== Proteins of the EDTA-insoluble skeletal organic matrix of the stony coral Stylophora pistillata ==

Skeletons of the Indo-Pacific reef-building coral Stylophora pistillata were bleached with hypochlorite to strip living tissue and ground to a fine powder. The powder was treated with the amine-reactive cross-linker BS3, which joins lysines lying within about 11 Å of each other, and was then dissolved in EDTA. The organic material that stayed insoluble after decalcification was collected, digested with trypsin and identified by mass spectrometry. Proteins embedded in the aragonite skeleton are secreted by the coral during calcification and are thought to guide crystal formation and bind crystals together.

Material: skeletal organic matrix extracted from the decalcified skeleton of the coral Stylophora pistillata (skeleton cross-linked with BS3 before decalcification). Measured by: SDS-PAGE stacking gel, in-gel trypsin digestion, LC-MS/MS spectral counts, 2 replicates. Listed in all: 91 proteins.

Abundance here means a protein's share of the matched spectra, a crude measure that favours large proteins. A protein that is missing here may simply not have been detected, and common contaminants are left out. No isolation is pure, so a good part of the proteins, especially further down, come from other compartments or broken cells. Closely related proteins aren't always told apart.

rank	id	accession	protein	amount (%)
1	AWC38_SpisGene4534	A0A2B4SQ90	Uncharacterized protein	16
2	M1SUN7	M1SUN7	Alpha collagen-like protein	7.2
3	COL6A6	A0A2B4SLF6	Collagen alpha-6(VI) chain	5.9
4	AWC38_SpisGene2954	A0A2B4SSW5	Vitellogenin	5.6
5	Otoa	A0A2B4SUC9	Otoancorin	4.8
6	M1SUQ8	M1SUQ8	Protocadherin fat-like protein	4.6
7	C3	A0A2B4SDG2	C3/C5 convertase	2.7
8	MALRD1	A0A2B4S394	MAM and LDL-receptor class A domain-containing protein 1	2.4
9	Col6a4	A0A2B4S7W0	Collagen alpha-4(VI) chain	2.4
10	Pnliprp1	A0A2B4SNE4	Inactive pancreatic lipase-related protein 1	2
11	AWC38_SpisGene19252	A0A2B4RH34	Uncharacterized protein	1.7
12	COL6A3	A0A2B4RUX8	Collagen alpha-3(VI) chain	1.7
13	CA16	A0A1B0Y5I0	Alpha carbonic anhydrase 16	1.7
14	CLSTN2	A0A2B4S5H8	Calsyntenin-2	1.4
15	M1SUP2	M1SUP2	Zona pellucida-like protein	1.4
16	L7VWL0	L7VWL0	Protocadherin fat-like protein	1.2
17	M1TA87	M1TA87	Cadherin-like protein	1.2
18	M1RYK5	M1RYK5	Transferrin-like domain-containing protein	1.1
19	AWC38_SpisGene12876	A0A2B4S283	Actin, cytoplasmic	1.1
20	DNASE1L3	A0A2B4STH0	Deoxyribonuclease gamma	0.99
21	AWC38_SpisGene3547	A0A2B4SRX6	Uncharacterized protein	0.99
22	SORL1	A0A2B4RNG0	Sortilin-related receptor	0.94
23	Ca2	A0A2B4RR53	Carbonic anhydrase 2	0.9
24	M1TA62	M1TA62	Thrombospondin-like protein	0.9
25	AWC38_SpisGene13927	A0A2B4RVF2	Uncharacterized protein	0.83
26	AWC38_SpisGene1473	A0A2B4SXP7	Uncharacterized protein	0.68
27	M1T225	M1T225	Laminin G domain-containing protein	0.68
28	g11674	M1HHN9	Hemicentin-like protein	0.66
29	Mdga2	A0A2B4RYV0	MAM domain-containing glycosylphosphatidylinositol anchor protein 2	0.64
30	PPIB	A0A2B4T1D4	Peptidyl-prolyl cis-trans isomerase	0.63
31	ATP5A1	A0A2B4T1C4	ATP synthase subunit alpha	0.63
32	Csmd3	A0A2B4RTT9	CUB and sushi domain-containing protein 3	0.59
33	M1TA67	M1TA67	Sushi domain-containing protein	0.56
34	H4DEKL	A0A2B4SQC7	Histone H4	0.52
35	STAB2	A0A2B4S9A7	Stabilin-2	0.52
36	ds	A0A2B4RUG8	Protein dachsous	0.51
37	AGRN	A0A2B4SE78	Agrin	0.49
38	HSPA5	A0A2B4RB99	78 kDa glucose-regulated protein	0.48
39	CD109	A0A2B4SN98	CD109 antigen	0.46
40	Ubc	A0A2B4S377	Polyubiquitin-C	0.45
41	ADAM9	A0A2B4RAW4	Disintegrin and metalloproteinase domain-containing protein 9	0.45
42	AWC38_SpisGene8021	A0A2B4SDS8	Uncharacterized protein	0.42
43	LRP8	A0A2B4RUZ0	Low-density lipoprotein receptor-related protein 8	0.41
44	AWC38_SpisGene21655	A0A2B4RCV4	Putative serine/threonine-protein kinase	0.41
45	AWC38_SpisGene11543	A0A2B4S5M1	Golgin subfamily A member 6-like protein 22	0.41
46	AWC38_SpisGene20304	A0A2B4RGG3	Uncharacterized protein	0.41
47	CNTN1	A0A2B4R631	Contactin-1	0.41
48	PDIL2-1	A0A2B4T1J6	protein disulfide-isomerase	0.41
49	AWC38_SpisGene1633	A0A2B4SXD0	CUB domain-containing protein	0.41
50	ATP5B	A0A2B4SJB0	ATP synthase subunit beta	0.39
51	GPR112	A0A2B4RNY0	Putative G-protein coupled receptor 112	0.37
52	MMP13	A0A2B4SM34	Collagenase 3	0.36
53	Fzd4	A0A2B4SXW0	Frizzled-4	0.35
54	AWC38_SpisGene8915	A0A2B4SBI8	MACPF domain-containing protein	0.34
55	EPDR1	A0A2B4S3F7	Mammalian ependymin-related protein 1	0.31
56	Tace	A0A2B4SEW7	ADAM 17-like protease	0.31
57	Gpr125	A0A2B4SEU7	Putative G-protein coupled receptor 125	0.31
58	AWC38_SpisGene1692	A0A2B4SW23	PC3-like endoprotease variant B	0.31
59	AWC38_SpisGene6626	A0A2B4SHT6	Cystatin domain-containing protein	0.31
60	Scube1	A0A2B4RTK8	Signal peptide, CUB and EGF-like domain-containing protein 1	0.31
61	AWC38_SpisGene6380	A0A2B4SKD7	VWFA domain-containing protein	0.31
62	AWC38_SpisGene3395	A0A2B4STM0	Uncharacterized protein	0.31
63	ANPEP	A0A2B4S1I9	Aminopeptidase N	0.3
64	AWC38_SpisGene2882	A0A2B4STP4	Tubulin beta chain	0.3
65	AWC38_SpisGene4292	A0A2B4SPA7	Uncharacterized protein	0.3
66	PKD1L1	A0A2B4SPA5	Polycystic kidney disease protein 1-like 1	0.3
67	ANXA7	A0A2B4SSD9	Annexin	0.29
68	GLG1	A0A2B4RWU0	Golgi apparatus protein 1	0.29
69	AWC38_SpisGene19251	A0A2B4RJP6	Uncharacterized protein	0.26
70	M1SN46	M1SN46	Vitellogenin-like protein	0.25
71	Hhipl2	A0A2B4SQ54	HHIP-like protein 2	0.25
72	ITIH4	A0A2B4SDJ3	Inter-alpha-trypsin inhibitor heavy chain H4	0.25
73	GPC1	A0A2B4SDA6	Glypican-1	0.25
74	rpoC	A0A2B4S092	Multifunctional fusion protein	0.24
75	DPP4	A0A2B4S1H3	Dipeptidyl peptidase 4	0.21
76	LanA	A0A2B4SHC7	Laminin subunit alpha-1	0.21
77	AWC38_SpisGene6709	A0A2B4SJF1	N(4)-(beta-N-acetylglucosaminyl)-L-asparaginase	0.21
78	furin	A0A2B4SH58	Furin-1	0.21
79	B3GAT3	A0A2B4RJV4	Galactosylgalactosylxylosylprotein 3-beta-glucuronosyltransferase	0.21
80	AWC38_SpisGene3394	A0A2B4STB7	DUF885 domain-containing protein	0.21
81	M1RYL7	M1RYL7	Kielin-like protein	0.21
82	Prss12	A0A2B4RHJ3	Neurotrypsin	0.21
83	AWC38_SpisGene18351	A0A2B4RM50	Uncharacterized protein	0.19
84	bysl	A0A2B4RFQ4	Bystin	0.19
85	AWC38_SpisGene1472	A0A2B4SWT0	V-SNARE coiled-coil homology domain-containing protein	0.15
86	M1T229	M1T229	Vitellogenin-like protein	0.15
87	Tmprss6	A0A2B4S4C6	C3/C5 convertase	0.15
88	MAN2B1	A0A2B4SBE9	Alpha-mannosidase	0.15
89	NCAM2	A0A2B4S6C7	Neural cell adhesion molecule 2	0.15
90	ADAM10	A0A2B4RV56	ADAM10 endopeptidase	0.15
91	AWC38_SpisGene10895	A0A2B4S7H8	Uncharacterized protein	0.15

The highest-ranked proteins are mostly large extracellular and adhesion molecules: an alpha collagen-like protein and collagen VI-like chains, protocadherin fat-like and cadherin-like proteins, a zona pellucida-like protein and otoancorin. Carbonic anhydrases, including alpha carbonic anhydrase 16 and carbonic anhydrase 2, also rank fairly high, consistent with their proposed role in supplying bicarbonate for calcification. Some intracellular proteins such as actin, ATP synthase alpha and histone H4 are also detected at lower levels despite bleaching, and cross-linking may change which peptides are recovered.